== Mus musculus Nsd1 Histone-lysine N-methyltransferase, H3 lysine-36 specific ==

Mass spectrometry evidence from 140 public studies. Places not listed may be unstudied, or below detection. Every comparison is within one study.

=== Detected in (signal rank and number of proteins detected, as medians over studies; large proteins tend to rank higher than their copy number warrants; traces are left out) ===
  embryo head	#930 of 7400 (1 study)
  cortical GFP-negative cells	#740 of 3900 (2 studies, 640 to 840)
  B cells	#1200 of 7500 (1 study)
  spermatogonia	#1400 of 7300 (1 study)
  round spermatids	#1400 of 6100 (2 studies, 410 to 2300)
  retinal progenitor cells	#1300 of 4700 (1 study)
  T-cell blasts	#1200 of 4100 (1 study)
  blood progenitor cells	#1900 of 8300 (1 study)
  pelvis	#1900 of 6100 (1 study)
  spinal cord stem cell cultures	#2100 of 7700 (1 study)
  neocortex	#1800 of 5100 (1 study)
  embryonic stem cells	#1800 of 5000 (22 studies, middle half 1200 to 2200)
  anterior presomitic mesoderm	#2200 of 7500 (1 study)
  pluripotent stem cells	#2200 of 7000 (1 study)
  lineage-negative bone marrow cells	#1700 of 4000 (1 study)
  posterior presomitic mesoderm	#2300 of 7400 (1 study)
  cortical neurons	#2000 of 5500 (5 studies, 940 to 2300)
  naive CD4+ T cells	#1800 of 4500 (1 study)
  somites	#2400 of 7500 (1 study)
  forearm bone	#2200 of 6400 (1 study)
  primary myoblasts	#1800 of 4100 (1 study)
  lymph node T cells	#2300 of 7000 (1 study)
  glomeruli	#2800 of 9700 (1 study)
  femur	#2200 of 6200 (1 study)
  bone marrow inflammatory monocytes	#2400 of 6700 (1 study)
  brain	#2200 of 6000 (7 studies, 670 to 5400)
  colon epithelium (Mus musculus with Citrobacter rodentium)	#2400 of 6300 (1 study)
  T cells	#2500 of 6800 (2 studies, 1700 to 3200)
  embryo	#2300 of 5700 (1 study)
  head	#2300 of 5800 (1 study)
  calvaria	#2100 of 4600 (1 study)
  preCFU-E bone marrow progenitors	#2200 of 4400 (1 study)
  Th17 cells	#2600 of 6000 (1 study)
  induced regulatory T cells	#2100 of 3800 (1 study)
  embryonic cerebral cortex	#2700 of 6200 (2 studies, 1700 to 3700)
  spermatocytes	#2900 of 7000 (1 study)
  CGR8 cells	#2700 of 6000 (1 study)
  gastruloids	#2500 of 5000 (1 study)
  Th2 cells	#3100 of 7200 (2 studies, 3000 to 3100)
  liver	#3000 of 6800 (6 studies, 1700 to 7100)
  preMegE bone marrow progenitors	#2400 of 4200 (1 study)
  activated CD4+ T cells	#2600 of 4800 (1 study)
  cortical neurons (Mus musculus with West Nile virus)	#2600 of 4800 (1 study)
  bone marrow pro/pre-B cells	#2500 of 4200 (1 study)
  bEnd.3 cells	#3000 of 5600 (1 study)
  bone marrow-derived macrophages	#3700 of 7800 (1 study)
  colon epithelial cells	#3600 of 6800 (3 studies, 2200 to 4200)
  adipose tissue	#3500 of 6500 (1 study)
  spleen B cells	#3300 of 5900 (2 studies, 3200 to 3500)
  activated B cells	#4000 of 7800 (2 studies, 3800 to 4100)
  AML cells	#3400 of 5600 (1 study)
  retina	#3600 of 5800 (1 study)
  ovary	#4400 of 7900 (1 study)
  cytotoxic T cells	#4100 of 6600 (1 study)
  hepatoma cells	#4700 of 8600 (1 study)
  CD8+ T cells	#4300 of 6800 (6 studies, 3000 to 5400)
  lung	#4600 of 7400 (4 studies, 1000 to 6000)
  CD4+ T cells	#4600 of 7200 (4 studies, 4100 to 4900)
  microglia	#4600 of 7000 (1 study)
  cerebral cortex	#5600 of 8600 (1 study)
  striatum	#5700 of 8800 (1 study)
  embryonic fibroblasts	#5700 of 8200 (3 studies, 5400 to 5900)
  kidney	#7000 of 11000 (1 study)

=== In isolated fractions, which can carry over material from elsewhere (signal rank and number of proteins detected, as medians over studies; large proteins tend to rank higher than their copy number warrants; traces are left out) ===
  embryonic stem cells, nuclear extract	#210 of 3200 (2 studies, 210 to 220)
  forebrain excitatory neurons, nucleus	#210 of 2100 (1 study)
  embryonic stem cells, mitotic chromosomes	#300 of 3100 (1 study)
  early differentiated embryonic stem cells, chromatin	#380 of 4200 (1 study)
  embryonic stem cells, chromatin	#400 of 3400 (6 studies, 240 to 890)
  epiblast stem cells, chromatin	#530 of 4000 (1 study)
  pluripotent stem cells, chromatin	#660 of 5600 (1 study)
  brain, pericentric heterochromatin	#560 of 2800 (1 study)
  embryonic stem cells, nucleus	#750 of 4900 (2 studies, 94 to 1400)
  dermal microvascular endothelial cells, extracellular vesicles	#820 of 3300 (1 study)

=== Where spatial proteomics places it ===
  nuclear chromatin	E14TG2a cells
  chromatin	E14TG2a cells

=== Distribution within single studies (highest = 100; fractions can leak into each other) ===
  fractions of neural stem cells: nucleus 100, whole 22, cytosol 18

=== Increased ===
  LPS + IL-4 stimulation vs naive, in primary B cells from mouse lymph nodes, activated in culture: 7.6-fold (n=3)
  activated vs naive, in primary B cells from mouse lymph nodes: 3.9-fold (n=3)
  LPS and IL-4 (24 h) vs naive, in CD19+ B cells sorted from lymph nodes of adult C57BL/6 mice: 2.8-fold (n=3)
  anti-CD40 + IL-4 (40 h) vs naive, in B cells purified from lymph nodes of adult C57BL/6 mice: 4.1-fold (n=3)
  anti-IgM (40 h) vs naive, in B cells purified from lymph nodes of adult C57BL/6 mice: 2.3-fold (n=3)
  anti-IgM + anti-CD40 (40 h) vs naive, in B cells purified from lymph nodes of adult C57BL/6 mice: 2.9-fold (n=3)
  anti-IgM + anti-CD40 + IL-4 (40 h) vs naive, in B cells purified from lymph nodes of adult C57BL/6 mice: 3.6-fold (n=3)
  anti-IgM + IL-4 (40 h) vs naive, in B cells purified from lymph nodes of adult C57BL/6 mice: 4.5-fold (n=3)
  CD3/CD28 stimulation for 48 h vs not stimulated, Foxk1 knockout, in CD8+ T cells from wild-type mice: 1.7-fold (n=4)
  DSS colitis day 10 vs healthy, in decellularized extracellular matrix of colon from mice: 2.6-fold (n=5)
  DSS colitis day 80 vs healthy, in decellularized extracellular matrix of colon from mice: 3.1-fold (n=5)
  wild-type C. rodentium-attached cells (6 dpi) vs uninfected, in EpCAM+ colonic epithelial cells sorted from distal colon of C57BL/6 mice: 1.5-fold (n=3)
  CRM12 C. rodentium-attached cells (6 dpi) vs uninfected, in EpCAM+ colonic epithelial cells sorted from distal colon of C57BL/6 mice: 1.5-fold (n=3)
  CYLD-deficient vs wild-type, day 4 of reprogramming, in mouse embryonic fibroblasts and early iPSC colonies during reprogramming with Yamanaka factors: 1.8-fold (n=3)
  wild-type Citrobacter rodentium infection vs uninfected, in intestinal epithelial cells isolated from the colon of mice: 1.7-fold (n=2)
  late 2-cell embryo vs late 1-cell embryo, in mouse oocytes and preimplantation embryos: 1.9-fold (n=3)
  4 weeks vs 1 week of age, in spleen of C57BL/6J mice: 2.3-fold (n=10)

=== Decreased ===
  8-cell embryo vs 4-cell embryo, in mouse oocytes and preimplantation embryos: 1.6-fold (n=3)
  Myc knockout vs control, in splenic follicular B cells from mice, sorted and activated in culture with anti-IgM and IL-4 for 24 h: 1.6-fold (n=3)
  rapamycin vs no rapamycin, both with anti-IgM + anti-CD40 + IL-4, in primary B cells from mouse lymph nodes, activated in culture: 3-fold (n=3)
  Compound 27 Elovl1 inhibitor (7 days) vs vehicle, in membrane fraction of bone marrow cells from INR leukemic mice co-cultured with bone marrow endothelial cells: quantified only in 7 d vehicle (n=3)
  leukemia with heterozygous mutant IL7R vs control pro/pre-B cells, in sorted CD45-intermediate B220-intermediate IgM-negative pro- and pre-B cell precursors from bone marrow of mice: 1.6-fold (n=3)
  C. rodentium-attached vs non-attached cells, wild-type infection at 6 dpi, in EpCAM+ colonic epithelial cells sorted from distal colon of C57BL/6 mice: 1.5-fold (n=3)
  bispecific anti-sclerostin/DKK1 antibody vs vehicle, in chronic kidney disease mice, in tibial cortical bone of adult male C57BL/6JCrl mice with bone marrow removed: 3.7-fold (n=5)
  Usp30 knockout vs wild type, both restimulated with anti-CD3 for 4.5 h, in in vitro activated cytotoxic T lymphocytes from mouse, maintained in IL-2: 1.6-fold (n=4)
  Ctu1 knockout vs control, both with 50 nM rapamycin, in mouse EPP2 pancreatic cancer cells with doxycycline-induced Cas9: 1.9-fold (n=5)
  Elp3 knockout vs control, both with 50 nM rapamycin, in mouse EPP2 pancreatic cancer cells with doxycycline-induced Cas9: 1.8-fold (n=5)
  50 nM rapamycin (40 h) vs DMSO in Ctu1 knockout cells, in mouse EPP2 pancreatic cancer cells with doxycycline-induced Cas9: 1.6-fold (n=5)
  6-AN/Cys@ZIF-8 (24 h) vs untreated, in mouse Hepa1-6 hepatoma cells: 2.3-fold (n=4)
  Kdm5b knockout pool vs wild type, in immortalized adult-derived mouse microglial (IMG) cells: 1.5-fold (n=3)
  IgE, IL-4 and IL-33 vs untreated, in cultured primary mouse mast cells: 1.6-fold (n=4)
  4F mini-oocytes (day 21) vs in vivo fully grown oocytes, in oocyte-like cells (mini-oocytes) induced in culture from mouse embryonic stem cells vs fully grown oocytes collected from ovaries of mice: 5.5-fold (n=3)
  8F mini-oocytes (day 21) vs in vivo fully grown oocytes, in oocyte-like cells (mini-oocytes) induced in culture from mouse embryonic stem cells vs fully grown oocytes collected from ovaries of mice: quantified only in In vivo oocytes (n=3)
  24 h 2D culture of primary hepatocytes vs whole liver, in primary hepatocytes isolated from liver of adult male C57BL/6NTac mice and 2D-cultured vs liver of adult male C57BL/6NTac mice: quantified only in Liver (n=8)

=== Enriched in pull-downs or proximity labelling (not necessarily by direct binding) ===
  CBX1 reader-BASU pull-down vs nuclear BASU alone, in streptavidin pull-downs of nuclear lysates from mouse embryonic stem cells expressing BASU-tagged constructs: 2.7-fold (n=4)
  CBX7 reader-BASU pull-down vs nuclear BASU alone, in streptavidin pull-downs of nuclear lysates from mouse embryonic stem cells expressing BASU-tagged constructs: 3.3-fold (n=4)
  TAF3 reader-BASU pull-down vs nuclear BASU alone, in streptavidin pull-downs of nuclear lysates from mouse embryonic stem cells expressing BASU-tagged constructs: 2.4-fold (n=4)
  MBD1 MBD reader-BASU pull-down vs nuclear BASU alone, in streptavidin pull-downs of nuclear lysates from mouse embryonic stem cells expressing BASU-tagged constructs: 2.7-fold (n=4)
  flow-sorted mitotic chromosomes vs mitotic lysate pellet, in mitotic lysate pellet of metaphase-arrested mouse E14Tg2a embryonic stem cells: 4.4-fold (n=3)
  H3K9me3-targeted ProtA-Turbo vs IgG-targeted control, in Suv39h wild-type cells, in streptavidin pull-downs after antibody-targeted ProtA-Turbo biotinylation in mouse embryonic stem cells: 3.5-fold (n=2)
  H3K9me3-targeted ProtA-Turbo vs IgG-targeted control, in Suv39h1/2 double knockout cells, in streptavidin pull-downs after antibody-targeted ProtA-Turbo biotinylation in mouse embryonic stem cells: 3.2-fold (n=3)
  anti-ESRRB IP vs control antibody IP, asynchronous cells, in control-antibody and anti-ESRRB chromatin immunoprecipitates from crosslinked mouse E14 embryonic stem cells: quantified only in Asyn ESRRB IP (n=3)
  EU-labelled vs no-EU control, 0 h of NANOG degradation, in EU-RNA click-chemistry pull-downs from mouse embryonic stem cells: 2.1-fold (n=3)
  EU-labelled vs no-EU control, 2 h of NANOG degradation, in EU-RNA click-chemistry pull-downs from mouse embryonic stem cells: 2.4-fold (n=3)
  EU-labelled vs no-EU control, 6 h of NANOG degradation, in EU-RNA click-chemistry pull-downs from mouse embryonic stem cells: 2.8-fold (n=3)
  KLF5 antibody pull-down vs IgG control, in anti-KLF5 and control IgG immunoprecipitations from mouse E14 embryonic stem cells: 110-fold (n=3)

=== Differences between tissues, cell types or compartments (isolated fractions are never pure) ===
  pericentric heterochromatin vs whole nuclei, brain, in Mus musculus brain: 110-fold higher (n=3)
  cerebellum vs hippocampus, males, in Mus musculus synaptic membranes: 2.4-fold lower (n=4)
  GFP-positive interneurons vs GFP-negative cells, both from sham mice, in Mus musculus: 2.8-fold lower (n=6)
  GFP-positive interneurons vs GFP-negative cells, both sham, in Mus musculus: 4.3-fold lower (n=6)
  nuclear extract vs cytosolic fraction, in fractions of E14 mouse embryonic stem cells: quantified only in Nuclear extract (n=2)
  BFP-positive vs reporter-negative cells, in FACS-sorted cells from mouse embryonic stem cell-derived gastruloids: 2.4-fold higher (n=3)
  nucleus vs whole cell input, in mouse neural stem cells: 4.4-fold higher (n=4)
  nucleus vs cytosol, in mouse neural stem cells: 5.3-fold higher (n=4)
  TIS vs parental cell lysate, in Mus musculus T-cell blasts: 2.2-fold lower (n=3)
  exosomes vs parental cell lysate, in Mus musculus T-cell blasts: 1.6-fold higher (n=3)

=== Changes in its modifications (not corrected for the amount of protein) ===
  S2267 phosphorylation (O88491): 30 min of epiblast-like cell induction vs untreated, in mouse embryonic stem cells (E14TG2a) differentiated towards epiblast-like cells: 3.8-fold lower (n=4)
  S2286 phosphorylation (O88491): HBSS starvation (1 h) vs fed DMEM, in ULK1-re-expressing cells, in ULK1/ULK2 double knockout mouse embryonic fibroblasts: 1.5-fold lower (n=5)
  S2438 phosphorylation (O88491): etoposide (0.5 µM, 4 h) vs untreated, in mouse embryonic stem cells grown in SILAC medium: 3.8-fold lower (n=2)
  S380 and/or S383 phosphorylation (O88491): 32 °C vs 37 °C, both in 350 mOsm/l medium, in quiescent primary lung fibroblasts from mice, grown to confluence in culture: 1.7-fold higher (n=2)
  S400 phosphorylation (O88491): pilocarpine-induced status epilepticus vs mock treatment, both 4 h after, diazepam given to both, in hippocampus of adult male C57BL/6N mice: 3.7-fold higher (n=4)
  S483 phosphorylation (UID96628): 1 Gy X-rays vs unirradiated, 5 min after irradiation, in mouse IB10 embryonic stem cells: 1.5-fold higher (n=6)
  S486 phosphorylation (UID96629): 1 Gy X-rays vs unirradiated, 5 min after irradiation, in mouse IB10 embryonic stem cells: 1.5-fold higher (n=6)